## Plasmodium berghei PBANKA_1238800 – karyopherin beta, putative

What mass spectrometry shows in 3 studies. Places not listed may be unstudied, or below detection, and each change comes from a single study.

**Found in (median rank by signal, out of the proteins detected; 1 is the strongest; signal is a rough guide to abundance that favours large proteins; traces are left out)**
- zygotes — no. 33 of 1200 (1 study)
- schizonts — no. 160 of 1800 (1 study)
- salivary gland (Anopheles gambiae with Plasmodium berghei) — no. 1100 of 3000 (1 study)

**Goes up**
- Plasmodium berghei infection vs uninfected — salivary glands of adult female Anopheles gambiae mosquitoes — quantified only in P. berghei infected (n=3)